## Tmed3, Transmembrane emp24 domain-containing protein 3 in Rattus norvegicus [Q6AY25]

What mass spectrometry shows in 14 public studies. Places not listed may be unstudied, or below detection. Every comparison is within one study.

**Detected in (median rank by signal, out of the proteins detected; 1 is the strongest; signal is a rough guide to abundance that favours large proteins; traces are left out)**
* prostate [rank 660 of 3900 (1 study)]
* bone marrow mesenchymal stromal cells [rank 1000 of 7300 (1 study)]
* submandibular gland [rank 810 of 4700 (1 study)]
* biotube graft [rank 700 of 1600 (1 study)]
* R28 cells [rank 1200 of 4200 (1 study)]
* cultured neuronal cells [rank 1700 of 6300 (1 study)]
* spermatocytes [rank 1600 of 4300 (1 study)]
* spermatids [rank 1800 of 4200 (1 study)]
* Sertoli cells [rank 2200 of 4400 (1 study)]
* INS-1E cells [rank 3400 of 10000 (1 study)]
* right atrium [rank 3300 of 5700 (1 study)]
* cardiomyocytes [rank 3300 of 5500 (1 study)]
* left atrium [rank 3400 of 5600 (1 study)]
* neurointermediate lobe of pituitary [rank 4800 of 7400 (2 studies)]

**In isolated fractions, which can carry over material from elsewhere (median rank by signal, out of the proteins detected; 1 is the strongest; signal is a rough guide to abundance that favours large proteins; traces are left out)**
* L6 myoblasts, membranes [rank 980 of 6200 (1 study)]
* INS-1E cells, membranes [rank 1600 of 9300 (1 study)]

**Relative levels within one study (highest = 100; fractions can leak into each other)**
* microvascular fragment spheroids 100, tumor cell spheroids 92, angiotumoroids 44
* fractions of INS-1E cells: membranes 100, whole 35, nucleus 21

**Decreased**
* angiotumoroid (tumor cells plus microvascular fragments) vs tumor cell spheroid, in angiotumoroids of primary rat breast tumor cells co-cultured with adipose-derived microvascular fragments in low-attachment culture vs spheroids of primary rat breast tumor cells grown in low-attachment culture: 2x (n=4)
* angiotumoroid (tumor cells plus microvascular fragments) vs microvascular fragment spheroid, in angiotumoroids of primary rat breast tumor cells co-cultured with adipose-derived microvascular fragments in low-attachment culture vs spheroids of rat adipose-derived microvascular fragments grown in low-attachment culture: 2.2x (n=4)

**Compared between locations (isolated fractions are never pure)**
* membrane fraction vs total lysate, in Rattus norvegicus INS-1E cells: 2.2x higher (n=3)
* nucleus vs total lysate, in Rattus norvegicus INS-1E cells: 1.8x lower (n=3)
* right atrium vs right ventricle, in heart tissue of rats: 6.3x higher (n=3)